## Sus scrofa RSRC2 (Arginine/serine-rich coiled-coil protein 2) [A0A287AB24]

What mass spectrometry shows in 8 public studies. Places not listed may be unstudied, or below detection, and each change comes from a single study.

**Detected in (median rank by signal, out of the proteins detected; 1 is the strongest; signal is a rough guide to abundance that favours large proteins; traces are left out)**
pancreatic ductal organoids: #3500 of 8300 (1 study)
jejunum: #2200 of 3500 (1 study)
granulosa cells: #2700 of 4300 (1 study)
pancreas: #3700 of 6500 (2 studies, 3200 to 4300)
liver: #3500 of 5600 (1 study)
endometrium: #3400 of 5100 (1 study)
pituitary gland: #4300 of 6400 (1 study)